PNPLA8 (PNPLA domain-containing protein), Gallus gallus

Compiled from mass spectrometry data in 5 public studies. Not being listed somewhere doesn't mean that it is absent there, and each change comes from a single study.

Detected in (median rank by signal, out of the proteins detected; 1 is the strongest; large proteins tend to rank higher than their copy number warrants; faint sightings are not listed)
* brain: no. 3200 of 6300 (1 study)
* liver: no. 3500 of 5300 (1 study)
* DT40 cells: no. 3700 of 6100 (1 study)

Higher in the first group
* day 15 vs day 1 of chondrogenic culture, in chondrogenic micromass cultures from chicken embryonic limb bud chondroprogenitor cells: 2.1x (n=3)

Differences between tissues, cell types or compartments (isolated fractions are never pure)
* migrasomes (trypsin) vs cell body, in Gallus gallus embryo cells: 2x higher (n=2)